# RNA polymerase-associated protein RapA (rapA) in Pseudomonas putida [Q88NR0]

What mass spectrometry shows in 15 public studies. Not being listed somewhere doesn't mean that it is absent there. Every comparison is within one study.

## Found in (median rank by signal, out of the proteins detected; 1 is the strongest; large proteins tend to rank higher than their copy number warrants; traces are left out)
cultured cells	#420 of 2000 (15 studies, middle half 290 to 540)

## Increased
Pseudomonas putida KT2440 strain HGL0638 cultured in M9 glucose medium; isoprenol vs no isoprenol: 1.6x (n=3)

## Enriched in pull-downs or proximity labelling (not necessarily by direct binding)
Pseudomonas putida KT2440 cells labeled in situ and enriched on streptavidin; PQQ2 probe vs native PQQ: 2.1x (n=4)